SPC25, Kinetochore protein Spc25, Homo sapiens (entries 1 to 228 of 456)

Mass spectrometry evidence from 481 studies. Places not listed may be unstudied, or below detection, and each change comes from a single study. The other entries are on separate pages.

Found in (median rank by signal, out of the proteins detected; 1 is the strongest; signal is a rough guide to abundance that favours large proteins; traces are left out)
- MDA-MB-231-LM2 cells — #1400 of 5600 (1 study)
- melanoma cells — #1600 of 7400 (1 study)
- lymphoma cell lines — #2000 of 9100 (1 study)
- stem cell-derived cerebral organoids — #1600 of 5600 (1 study)
- diffuse intrinsic pontine glioma cells — #1500 of 4100 (1 study)
- HEK293 Flp-In cells — #2200 of 8400 (1 study)
- HMEC-1 cells — #1400 of 3300 (1 study)
- NCI-H660 cells — #2400 of 9500 (1 study)
- TIG-3 cells — #2000 of 6700 (1 study)
- COR-L24 cells — #2300 of 8500 (1 study)
- RPE-1 cells — #1700 of 4600 (1 study)
- mammary epithelial and breast cancer cell lines — #1700 of 4300 (1 study)
- K562 cells — #2000 of 5900 (21 studies, middle half 1700 to 2400)
- Panc 10.05 cells — #1900 of 5500 (1 study)
- BEAS-2B cells — #1900 of 5100 (2 studies, 1600 to 2200)
- 1321N1 cells — #2800 of 11000 (1 study)
- MD55A3 cells — #2400 of 7700 (1 study)
- bone marrow reticulocytes — #1200 of 1700 (1 study)
- MDA-MB-436 cells — #1100 of 1600 (1 study)
- U2OS cells — #2200 of 5900 (16 studies, middle half 1900 to 2500)
- BeWo b30 cells — #1700 of 3400 (1 study)
- HLE-B3 cells — #2000 of 4600 (1 study)
- hematopoietic stem cells — #1700 of 3500 (1 study)
- neuroblastoma cells — #1800 of 3800 (1 study)
- NALM-6 cells — #2700 of 8100 (1 study)
- SK-BR-3 cells — #2200 of 5600 (1 study)
- neural progenitor cells — #2500 of 7300 (3 studies, 1900 to 3000)
- iPSC-derived midbrain progenitor cells — #2400 of 6700 (1 study)
- germinal vesicle oocytes — #2300 of 6000 (1 study)
- SK-N-BE(2) cells — #2400 of 6600 (2 studies, 2000 to 2800)
- Flp-In 293 cells — #2700 of 7700 (1 study)
- SW1990 cells — #2500 of 7000 (1 study)
- teratoma — #1800 of 3400 (1 study)
- 1BR3-hTERT cells — #2600 of 7400 (1 study)
- A549 cells (Homo sapiens with Simian adenovirus Y25 with Severe acute respiratory syndrome coronavirus 2) — #2500 of 6400 (1 study)
- LN-229 cells — #1700 of 2900 (1 study)
- NT2-D1 cells — #2200 of 4800 (1 study)
- double-positive cells — #2400 of 5800 (1 study)
- NCI-H292 cells — #2500 of 6000 (1 study)
- T24 cells — #2800 of 7700 (2 studies, 2600 to 3100)
- HEK293T cells — #2500 of 6000 (28 studies, middle half 2100 to 3400)
- AC16 cells — #2600 of 6500 (2 studies, 2400 to 2900)
- RD cells (Homo sapiens with Enterovirus A71) — #1700 of 2600 (1 study)
- AsPC-1 cells — #2700 of 6700 (1 study)
- BLM cells — #2900 of 7700 (1 study)
- A549-ACE2 cells (Homo sapiens with Severe acute respiratory syndrome coronavirus 2) — #2400 of 5200 (1 study)
- A549-ACE2 cells — #2400 of 5100 (1 study)
- SUM159PT cells — #2500 of 5600 (5 studies, 1900 to 3600)
- MOLT-4 cells — #2500 of 5600 (2 studies, 2100 to 2900)
- HEL92.1.7 cells — #2600 of 5800 (1 study)
- T47D cells — #2500 of 5600 (3 studies, 1900 to 4200)
- ERα-CALUX cells — #2300 of 4700 (1 study)
- T cells — #2000 of 3600 (2 studies, 1800 to 2200)
- THP-1 cells — #2500 of 5500 (10 studies, middle half 2400 to 2700)
- HFFF-TERT fibroblasts (Homo sapiens with human cytomegalovirus) — #2600 of 5800 (1 study)
- MDA-MB-231 cells — #2700 of 6000 (18 studies, middle half 2200 to 3300)
- HAP1 cells — #2900 of 7100 (10 studies, middle half 2400 to 3900)
- NCI-H1975 cells — #3100 of 7900 (1 study)
- neural stem cells — #3200 of 8400 (2 studies, 2000 to 4300)
- MIA PaCa-2 cells — #2700 of 6100 (7 studies, 1800 to 4800)
- GSC456 glioblastoma stem cells — #2900 of 7000 (1 study)
- bone marrow stromal stem cells — #2100 of 3700 (1 study)
- cultured breast cell line — #2900 of 6900 (1 study)
- HFFF-TERT fibroblasts — #2900 of 6900 (2 studies, 2000 to 3800)
- QBI-293 cells — #2900 of 7000 (1 study)
- RD cells — #3100 of 7700 (2 studies, 2700 to 3400)
- HL-60 cells — #2600 of 5600 (2 studies, 2400 to 2900)
- MRC-5 cells — #2100 of 3500 (1 study)
- HFFF-TERT fibroblasts (Homo sapiens with Vaccinia virus) — #2900 of 6900 (2 studies, 2000 to 3900)
- A-498 cells — #3000 of 7400 (1 study)
- K029A cells — #2900 of 6600 (1 study)
- ES-2 cells — #2400 of 4800 (1 study)
- CHME3 cells — #2200 of 3800 (1 study)
- osteosarcoma cells — #3000 of 7100 (1 study)
- UT-7 cells — #2700 of 5900 (1 study)
- OECM-1 cells — #2900 of 6700 (1 study)
- OCI cells — #1900 of 2900 (1 study)
- MM.1S cells — #2800 of 6400 (6 studies, 1900 to 3600)
- GAMG cells — #3100 of 7400 (1 study)
- pancreatic stellate cells — #2300 of 4200 (1 study)
- Jurkat cells — #2900 of 6500 (13 studies, middle half 1800 to 3600)
- DAOY cells — #2800 of 5900 (2 studies, 2400 to 3200)
- HMy2.C1R cells — #3200 of 7700 (1 study)
- SNU-387 cells — #2900 of 6300 (2 studies, 2800 to 3000)
- T-ALL cells — #3100 of 7500 (1 study)
- SaOS-2 cells — #2700 of 5400 (2 studies, 2100 to 3300)
- U937 cells — #2800 of 5800 (5 studies, 2400 to 3700)
- HaCaT cells — #3300 of 8400 (3 studies, 3000 to 3800)
- BT-474 cells — #2700 of 5600 (3 studies, 2400 to 4300)
- BJ-5ta cells — #2900 of 6400 (1 study)
- HCC1937 cells — #2300 of 4100 (1 study)
- iPS cells — #2300 of 3800 (4 studies, 2200 to 4800)
- BT-549 cells — #3100 of 7000 (3 studies, 2400 to 4300)
- KARPAS-45 cells — #2200 of 3400 (1 study)
- luminal progenitor cells — #2900 of 5800 (1 study)
- MelJuSo cells — #3100 of 6700 (1 study)
- HCT-15 cells — #2900 of 5900 (2 studies, 2100 to 3700)
- H460 cells — #3100 of 6500 (1 study)
- SK-N-BE(2) cells (Homo sapiens with Human alphaherpesvirus 3) — #2800 of 5600 (1 study)
- hTERT RPE-1 cells — #3200 of 7100 (3 studies, 1700 to 3900)
- LPS141 cells — #3100 of 6600 (1 study)
- AML cells — #3000 of 6200 (2 studies, 2100 to 3900)
- A1847 cells — #2500 of 4400 (1 study)
- LNCaP cells — #3300 of 7800 (2 studies, 2600 to 4100)
- iPSC-derived podocytes — #2200 of 3400 (1 study)
- OPM-2 cells — #3400 of 8100 (1 study)
- EGI-1 cells — #2900 of 5800 (1 study)
- hCMEC/D3 cells — #2800 of 5500 (2 studies, 2100 to 3500)
- Hs 578T cells — #2800 of 5500 (1 study)
- foreskin fibroblasts — #3300 of 7200 (1 study)
- iPSC-derived cardiomyocyte differentiation culture — #2500 of 4400 (1 study)
- embryonic stem cells — #3500 of 8100 (4 studies, 3200 to 4400)
- U251 cells — #3100 of 6600 (2 studies, 2400 to 3900)
- SK-MEL-147 cells — #3400 of 8000 (1 study)
- Flp-In T-REx 293 cells — #3500 of 8300 (1 study)
- Caco-2 cells — #3300 of 7400 (1 study)
- MDA-MB-415 cells — #2500 of 4000 (1 study)
- BT-20 cells — #3000 of 6000 (2 studies, 2200 to 3800)
- Kasumi-1 cells — #2500 of 4200 (3 studies, 1700 to 3800)
- Caco-2 cells (Homo sapiens with Severe acute respiratory syndrome coronavirus 2) — #3000 of 6100 (2 studies, 2700 to 3400)
- giant cell tumor of bone cells — #3300 of 7000 (1 study)
- osteoblasts — #3300 of 7100 (1 study)
- THP-1 macrophages (Homo sapiens with Vaccinia virus) — #3400 of 7200 (1 study)
- THP-1 macrophages — #3000 of 5900 (2 studies, 3000 to 3100)
- iPSC-derived astrocytes (Homo sapiens with JC polyomavirus) — #3400 of 7600 (1 study)
- HEK293 cells — #3300 of 7000 (34 studies, middle half 2400 to 3500)
- HT-1080 cells — #3600 of 8200 (3 studies, 2900 to 3800)
- bone marrow mesenchymal stem cells — #3400 of 7100 (1 study)
- TT cells — #3600 of 8100 (1 study)
- glioma stem cells — #3700 of 8500 (2 studies, 3200 to 4200)
- U-87 MG cells — #3600 of 7900 (2 studies, 3100 to 4000)
- RC-K8 cells — #3500 of 7800 (1 study)
- T-REx-293 cells — #3400 of 7100 (2 studies, 2600 to 4200)
- LP-1 cells — #3600 of 8100 (1 study)
- OVCAR-8 cells — #3200 of 6300 (2 studies, 2100 to 4300)
- induced pluripotent stem cells — #3600 of 7800 (12 studies, middle half 2700 to 4100)
- ML-2 cells — #3100 of 5800 (1 study)
- OCI-AML3 cells — #2900 of 5200 (2 studies, 2500 to 3300)
- SKM-1 cells — #3100 of 6000 (1 study)
- telencephalic organoids — #3100 of 5900 (1 study)
- pericytes (Homo sapiens with Human immunodeficiency virus 1 with Severe acute respiratory syndrome coronavirus 2) — #3300 of 6500 (1 study)
- SW480 cells — #3500 of 7400 (6 studies, 2600 to 4200)
- A2780 cells — #3500 of 7600 (2 studies, 2200 to 4900)
- AC16 cells (Homo sapiens with Severe acute respiratory syndrome coronavirus 2) — #2700 of 4400 (1 study)
- A431 cells — #3700 of 8000 (2 studies, 2500 to 4800)
- placenta barrier model — #3500 of 7200 (1 study)
- LOUCY cells — #2500 of 3600 (1 study)
- iPSC-derived neurons — #3300 of 6300 (2 studies, 2300 to 4300)
- pericytes (Homo sapiens with Severe acute respiratory syndrome coronavirus 2) — #3400 of 6500 (1 study)
- OCI-AML2 cells — #3300 of 6100 (1 study)
- HMC3 cells — #3800 of 8100 (2 studies, 2600 to 4900)
- PANC-1 cells — #3500 of 7200 (4 studies, 3400 to 4500)
- OCI-Ly1 cells — #3700 of 7900 (1 study)
- HEK293A cells — #2800 of 4400 (1 study)
- SNU-C5 cells — #3700 of 8000 (1 study)
- SNU-C5 cells (Homo sapiens with Escherichia coli) — #4000 of 9100 (1 study)
- OCI-AML5 cells — #3200 of 5900 (1 study)
- MEL202 R625G-DEG cells — #3800 of 7900 (1 study)
- LM2 cells — #3600 of 7400 (1 study)
- MOLM-13 cells — #3700 of 7600 (2 studies, 3500 to 4000)
- dermal microvascular endothelial cells — #3500 of 6700 (2 studies, 3000 to 4000)
- Ramos cells — #3500 of 6600 (3 studies, 2500 to 4600)
- KG-1a cells — #3300 of 6000 (1 study)
- Ewing sarcoma cells — #3700 of 7300 (1 study)
- MCF-7 cells — #3500 of 6700 (14 studies, middle half 2900 to 3900)
- SET-2 cells — #3300 of 5900 (1 study)
- Huh7 cells — #3900 of 8200 (5 studies, 990 to 5300)
- OV81.2 cells — #3700 of 7200 (1 study)
- DLD-1 cells — #4100 of 8900 (3 studies, 3300 to 4300)
- cancer cell lines — #3600 of 6900 (2 studies, 3100 to 4200)
- Calu-3 cells (Homo sapiens with Severe acute respiratory syndrome coronavirus 2) — #3800 of 7400 (3 studies, 3800 to 4900)
- neurons — #3300 of 5800 (1 study)
- MFM223 and MDA-MB-231 cells — #3700 of 6900 (1 study)
- SK-OV-3 cells — #2900 of 4400 (2 studies, 2500 to 3300)
- EOL-1 cells — #3400 of 5900 (1 study)
- A549 cells (Homo sapiens with Influenza B virus) — #3200 of 5300 (1 study)
- SW620 cells — #3700 of 7200 (2 studies, 3300 to 4200)
- NCI-H2030 cells — #3300 of 5600 (2 studies, 2900 to 3700)
- OKF6/TERT1 cells — #2800 of 4100 (1 study)
- prostate cancer cells — #4100 of 8400 (2 studies, 3000 to 5100)
- JeKo-1 cells — #3300 of 5500 (1 study)
- MDA-MB-468 cells — #3700 of 6700 (3 studies, 1300 to 3700)
- MCF10A cells — #3900 of 7500 (2 studies, 1800 to 5900)
- SH-SY5Y cells — #3900 of 7500 (12 studies, middle half 3300 to 4300)
- A549 cells (Homo sapiens with Severe acute respiratory syndrome coronavirus 2) — #3000 of 4500 (1 study)
- U1 cells (Homo sapiens with Human immunodeficiency virus 1) — #3600 of 6400 (1 study)
- HaCaT cells (Homo sapiens with Human alphaherpesvirus 1) — #3400 of 5800 (1 study)
- cancer-associated fibroblasts — #3600 of 6400 (1 study)
- embryoid bodies — #3900 of 7200 (1 study)
- MV4-11 cells — #3800 of 6700 (5 studies, 790 to 4100)
- SK-N-BE(2)-C cells — #3200 of 4700 (1 study)
- dental pulp stem cells — #3000 of 4400 (1 study)
- hESC-derived organoids — #3900 of 7200 (1 study)
- SNU-423 cells — #3700 of 6600 (1 study)
- ovarian clear cell carcinoma cells — #3600 of 6100 (1 study)
- MM6 cells — #3600 of 5900 (1 study)
- glioblastoma cells — #4400 of 8700 (2 studies, 2900 to 5800)
- SKOV3-IP1 cells — #3800 of 6300 (1 study)
- RPMI-8226 cells — #3700 of 6200 (2 studies, 3200 to 4200)
- low-grade serous ovarian carcinoma cell lines — #3500 of 5500 (1 study)
- SK-MEL-28 cells — #4900 of 11000 (1 study)
- BE(2)-C cells — #4100 of 7400 (1 study)
- HPAC cells — #3700 of 6100 (1 study)
- A549-hACE2 cells (Homo sapiens with Severe acute respiratory syndrome coronavirus 2) — #3900 of 6700 (1 study)
- Ewing sarcoma xenograft tumors (Homo sapiens with Mus musculus) — #3600 of 5600 (1 study)
- KG-1 cells — #3700 of 6000 (1 study)
- SIG-M5 cells — #3600 of 5800 (1 study)
- SK-MEL-2 cells — #3900 of 6600 (1 study)
- LS180 cells — #5000 of 11000 (1 study)
- LX-2 cells — #4100 of 7300 (2 studies, 3900 to 4400)
- trophectoderm-like cells — #4500 of 8600 (1 study)
- iPSC-derived neuronal cells — #4200 of 7600 (1 study)
- THP-1 cells (Homo sapiens with Semliki Forest virus) — #3400 of 4900 (1 study)
- Mono-Mac-6 cells — #3700 of 6000 (1 study)
- A549-hACE2 cells — #4000 of 6700 (1 study)
- KYSE-270 cells — #4400 of 8300 (1 study)
- fibroblasts — #4200 of 7500 (2 studies, 4100 to 4300)
- Calu-3 cells — #4200 of 7400 (2 studies, 3600 to 4800)
- LNCaP AI cells — #4000 of 6700 (1 study)
- WM239A cells — #4100 of 7200 (1 study)
- A549 cells — #4400 of 8000 (7 studies, 2400 to 5500)
- HCT116 cells — #4000 of 6700 (13 studies, middle half 3900 to 4300)
- NCI-H929 cells — #4500 of 8500 (1 study)
- MEG-01 cells — #4200 of 7400 (1 study)
- blastocyst — #3700 of 5800 (1 study)
- brain organoids (Homo sapiens with Oropouche virus) — #3600 of 5200 (1 study)
- umbilical vein endothelial cells — #3800 of 5900 (2 studies, 3600 to 4000)
- RS4;11 cells — #3800 of 5800 (1 study)